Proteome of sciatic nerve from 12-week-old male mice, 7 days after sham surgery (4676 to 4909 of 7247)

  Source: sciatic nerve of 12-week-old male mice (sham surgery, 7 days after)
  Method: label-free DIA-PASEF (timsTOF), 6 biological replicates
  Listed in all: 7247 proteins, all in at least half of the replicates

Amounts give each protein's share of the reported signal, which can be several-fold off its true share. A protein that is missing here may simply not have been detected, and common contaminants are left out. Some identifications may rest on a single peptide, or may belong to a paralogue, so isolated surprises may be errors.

Ndufaf5 [A2APY7]: 15 ppm, found in 4 of 6; Mrps31 [Q61733]: 15 ppm; Flrt2 [Q8BLU0]: 15 ppm; Relch [Q148V7]: 15 ppm; St6galnac1 [Q9QZ39]: 15 ppm, found in 4 of 6; Ddhd1 [Q80YA3]: 15 ppm; Txnl4a [P83877]: 15 ppm; Fam120c [Q8C3F2]: 15 ppm.
Marchf5 [Q3KNM2]: 15 ppm; Rps19bp1 [Q8C6B9]: 15 ppm, found in 5 of 6; Dgkh [D3YXJ0]: 15 ppm; Arhgap6 [O54834]: 15 ppm; Tmem230 [Q8CIB6]: 15 ppm, found in 5 of 6; Hccs [P53702]: 15 ppm; Pxk [Q8BX57]: 15 ppm; Srpx2 [Q8R054]: 15 ppm.
Ifi203 [O35368]: 15 ppm; Tex2 [Q6ZPJ0]: 15 ppm; Mcrip1 [Q3UGS4]: 15 ppm, found in 5 of 6; Rap1gap2 [Q5SVL6]: 15 ppm; Rusf1 [Q91W34]: 15 ppm; Tatdn1 [Q6P8M1]: 15 ppm; Mib1 [Q80SY4]: 15 ppm; Chil3 [O35744]: 15 ppm.
Ppif [Q99KR7]: 15 ppm, found in 5 of 6; Pdzd11 [Q9CZG9]: 15 ppm; Padi4 [Q9Z183]: 15 ppm, found in 5 of 6; Iws1 [Q8C1D8]: 15 ppm; Trabd [Q99JY4]: 15 ppm, found in 5 of 6; Drap1 [Q9D6N5]: 15 ppm, found in 5 of 6; Serinc3 [Q9QZI9]: 15 ppm; Bsdc1 [Q80Y55]: 15 ppm.
Hspa13 [Q8BM72]: 15 ppm; Csnk1g2 [Q8BVP5]: 15 ppm, found in 5 of 6; Tbc1d10a [P58802]: 15 ppm; Shisa4 [Q8CA71]: 15 ppm; C2cd2 [E9Q3C1]: 15 ppm; Prex1 [Q69ZK0]: 15 ppm, found in 5 of 6; Nup62 [Q63850]: 15 ppm; Exosc10 [P56960]: 15 ppm.
Sympk [Q80X82]: 15 ppm; Abcb10 [Q9JI39]: 14 ppm; Tmf1 [B9EKI3]: 14 ppm, found in 5 of 6; Osmr [O70458]: 14 ppm; Smpd2 [O70572]: 14 ppm; Msh6 [P54276]: 14 ppm; Dnaaf5 [B9EJR8]: 14 ppm; Nosip [Q9D6T0]: 14 ppm.
Slc43a1 [Q8BSM7]: 14 ppm; Pdzd8 [B9EJ80]: 14 ppm; Vit [Q8VHI5]: 14 ppm; Rmc1 [Q8VC42]: 14 ppm; Flad1 [Q8R123]: 14 ppm; Dhx58 [Q99J87]: 14 ppm, found in 5 of 6; Mcub [Q810S1]: 14 ppm; Pex3 [Q9QXY9]: 14 ppm.
Syt2 [P46097]: 14 ppm; Rbm28 [Q8CGC6]: 14 ppm; Plcxd3 [Q8BLJ3]: 14 ppm; Klhl41 [A2AUC9]: 14 ppm, found in 5 of 6; Alg1 [Q921Q3]: 14 ppm; Dnajb12 [Q9QYI4]: 14 ppm; Mrps23 [Q8VE22]: 14 ppm; Cldnd1 [Q9CQX5]: 14 ppm.
Pum1 [Q80U78]: 14 ppm; Jcad [Q5DTX6]: 14 ppm; Cnot9 [Q9JKY0]: 14 ppm; Rbm15 [Q0VBL3]: 14 ppm; Ppil3 [Q9D6L8]: 14 ppm; Mrps27 [Q8BK72]: 14 ppm; Dmac1 [Q9CQ00]: 14 ppm; Dnmt1 [P13864]: 14 ppm, found in 5 of 6.
Gigyf2 [Q6Y7W8]: 14 ppm; Vti1a [O89116]: 14 ppm; Phkb [Q7TSH2]: 14 ppm; Ilkap [Q8R0F6]: 14 ppm; Aktip [Q64362]: 14 ppm; Brcc3 [P46737]: 14 ppm; Lysmd2 [Q9D7V2]: 14 ppm; Gtf2a2 [Q80ZM7]: 14 ppm.
Ppt2 [O35448]: 14 ppm, found in 5 of 6; Commd10 [Q8JZY2]: 14 ppm; Crispld2 [Q8BZQ2]: 14 ppm, found in 5 of 6; Ndufv3 [Q8BK30]: 14 ppm; Pgm5 [Q8BZF8]: 14 ppm, found in 5 of 6; Mboat2 [Q8R3I2]: 14 ppm; Klhl22 [Q99JN2]: 14 ppm; H2-DMb1 [P35737]: 14 ppm.
Nr2f1/Nr2f2 [Q60632]: 14 ppm; Frmd6 [Q8C0V9]: 14 ppm, found in 5 of 6; Pex11b [Q9Z210]: 14 ppm; Pam [P97467]: 14 ppm; Usp6nl [Q80XC3]: 14 ppm; Btd [Q8CIF4]: 14 ppm; Clec2d [Q91V08]: 14 ppm; Sp110 [Q8BVK9]: 14 ppm, found in 5 of 6.
Pold1 [P52431]: 14 ppm; Cyp27a1 [Q9DBG1]: 14 ppm; Rftn2 [Q8CHX7]: 14 ppm; Bcl2l1 [Q64373]: 14 ppm; Dpp6 [Q9Z218]: 14 ppm, found in 5 of 6; Ubxn7 [Q6P5G6]: 14 ppm; Crppa [Q5RJG7]: 14 ppm; Las1l [A2BE28]: 14 ppm.
Bche [Q03311]: 14 ppm; Anapc4 [Q91W96]: 14 ppm; Gpkow [Q56A08]: 14 ppm; Dhx30 [Q99PU8]: 14 ppm; Tacc2 [Q9JJG0]: 14 ppm; Rcsd1 [Q3UZA1]: 14 ppm; Daglb [Q91WC9]: 14 ppm; Ear2 [P97425]: 14 ppm, found in 3 of 6.
Mmrn2 [A6H6E2]: 14 ppm, found in 5 of 6; Agpat1 [O35083]: 14 ppm; Ghdc [Q99J23]: 14 ppm; Trappc9 [Q3U0M1]: 14 ppm; Arrdc1 [Q99KN1]: 14 ppm; Nradd [Q8CJ26]: 14 ppm; Psmg2 [Q9EST4]: 14 ppm, found in 5 of 6; Gpaa1 [Q9WTK3]: 14 ppm.
Wdr47 [Q8CGF6]: 14 ppm; Thoc6 [Q5U4D9]: 14 ppm; Lrch4 [Q921G6]: 14 ppm; Lrrc15 [Q80X72]: 14 ppm, found in 5 of 6; F3 [P20352]: 14 ppm; Frmd4a [Q8BIE6]: 14 ppm; Jmy [Q9QXM1]: 14 ppm; Cnot3 [Q8K0V4]: 14 ppm.
Ppp4r1 [Q8K2V1]: 14 ppm; Tmem35a [Q9D328]: 14 ppm, found in 5 of 6; Samsn1/Sash1 [P57725]: 14 ppm; Flrt3 [Q8BGT1]: 14 ppm, found in 5 of 6; Msto1 [Q2YDW2]: 14 ppm; Map4k5 [Q8BPM2]: 14 ppm; Smpd4 [Q6ZPR5]: 14 ppm; Lancl3 [Q8CD19]: 14 ppm.
Pfdn6 [Q03958]: 14 ppm; Arhgap5 [P97393]: 14 ppm; Tmem104 [Q3TB48]: 14 ppm, found in 5 of 6; Usp13 [Q5BKP2]: 14 ppm; Nfya [P23708]: 14 ppm, found in 4 of 6; Pus1 [Q9WU56]: 14 ppm, found in 5 of 6; Ryr1 [E9PZQ0]: 14 ppm; Slc25a17 [O70579]: 14 ppm.
Hdhd3 [Q9CYW4]: 14 ppm, found in 5 of 6; Fggy [A2AJL3]: 14 ppm; Golga4 [Q91VW5]: 14 ppm; Stx18 [Q8VDS8]: 14 ppm; Fam171a2 [A2A699]: 14 ppm; Mkln1 [O89050]: 14 ppm, found in 5 of 6; Pbxip1 [Q3TVI8]: 14 ppm, found in 5 of 6; Surf6 [P70279]: 14 ppm.
C2cd5 [Q7TPS5]: 14 ppm; Gas2 [P11862]: 14 ppm; Pcdhga4 [Q91XY4]: 14 ppm; Alox5 [P48999]: 14 ppm; Msi2 [Q920Q6]: 14 ppm; Mlycd [Q99J39]: 14 ppm; Tbc1d8b [A3KGB4]: 14 ppm; Plxdc1 [Q91ZV7]: 14 ppm.
Mest [Q07646]: 14 ppm; Ppfia3 [P60469]: 14 ppm; Ddx3y [Q62095]: 14 ppm; C2cd2l [Q80X80]: 14 ppm; Wipf1 [Q8K1I7]: 14 ppm; Rab28 [Q99KL7]: 14 ppm; Plekhd1 [B2RPU2]: 14 ppm; Afg1l [Q3V384]: 14 ppm, found in 5 of 6.
Selenow [P63300]: 14 ppm; Mrpl44 [Q9CY73]: 14 ppm, found in 4 of 6; Skt [A2AQ25]: 14 ppm; Was [P70315]: 14 ppm, found in 4 of 6; Mink1 [Q9JM52]: 14 ppm; Cdk16/Cdk17 [Q04735]: 14 ppm; Cpsf4 [Q8BQZ5]: 14 ppm; Rab39a/Rab39b [Q8BHD0]: 14 ppm, found in 4 of 6.
Mrpl39 [Q9JKF7]: 14 ppm; Dmwd [Q08274]: 14 ppm; Stx17 [Q9D0I4]: 14 ppm; Ttc39c [Q8VE09]: 14 ppm; Pank4 [Q80YV4]: 14 ppm; Slc6a6 [O35316]: 14 ppm, found in 5 of 6; Wdr81 [Q5ND34]: 14 ppm; Cog3 [Q8CI04]: 14 ppm.
Ankh [Q9JHZ2]: 14 ppm; Coq5 [Q9CXI0]: 14 ppm; Gng2 [P63213]: 14 ppm, found in 5 of 6; Slc16a3 [P57787]: 14 ppm, found in 4 of 6; Arl6 [O88848]: 14 ppm; Eloa [Q8CB77]: 14 ppm; Hsbp1 [Q9CQZ1]: 14 ppm, found in 4 of 6; Prmt3 [Q922H1]: 14 ppm.
Tdrd3 [Q91W18]: 14 ppm; Ces1f [Q91WU0]: 14 ppm; Hspb7 [P35385]: 14 ppm, found in 5 of 6; Mmp20 [P57748]: 14 ppm, found in 3 of 6; Fcgr3 [P08508]: 14 ppm, found in 5 of 6; Tbc1d24 [Q3UUG6]: 14 ppm; Igkv9-120 [P01639]: 14 ppm; Tusc3 [Q8BTV1]: 13 ppm.
Xaf1 [Q5NBU8]: 13 ppm, found in 5 of 6; Axl [Q00993]: 13 ppm; Cers6 [Q8C172]: 13 ppm, found in 5 of 6; Mthfs [Q9D110]: 13 ppm; Thnsl1 [Q8BH55]: 13 ppm, found in 5 of 6; Trir [Q9D735]: 13 ppm; Rnf170 [Q8CBG9]: 13 ppm; Art4 [Q9CRA0]: 13 ppm.
Bmpr2 [O35607]: 13 ppm; Lgi1 [Q9JIA1]: 13 ppm; Eif1ax [Q8BMJ3]: 13 ppm; Nemf [Q8CCP0]: 13 ppm; Itgb8 [Q0VBD0]: 13 ppm; Prpf38a [Q4FK66]: 13 ppm; Ca4 [Q64444]: 13 ppm; Shpk [Q9D5J6]: 13 ppm.
Mtss1 [Q8R1S4]: 13 ppm; Hs2st1 [Q8R3H7]: 13 ppm, found in 5 of 6; Hgfac [Q9R098]: 13 ppm; Traf2 [P39429]: 13 ppm; Aox1 [O54754]: 13 ppm; Retn [Q99P87]: 13 ppm, found in 5 of 6; Pcmtd1 [P59913]: 13 ppm; Stx1a [O35526]: 13 ppm.
Mocs2: 13 ppm; Stra6 [O70491]: 13 ppm, found in 5 of 6; Nol9 [Q3TZX8]: 13 ppm, found in 5 of 6; Rin3 [P59729]: 13 ppm, found in 5 of 6; Ltf [P08071]: 13 ppm, found in 4 of 6; Ankle2 [Q6P1H6]: 13 ppm; Hdhd5 [Q91WM2]: 13 ppm; Tmem126a [Q9D8Y1]: 13 ppm.
Daam2 [Q80U19]: 13 ppm; Rcan1 [Q9JHG6]: 13 ppm.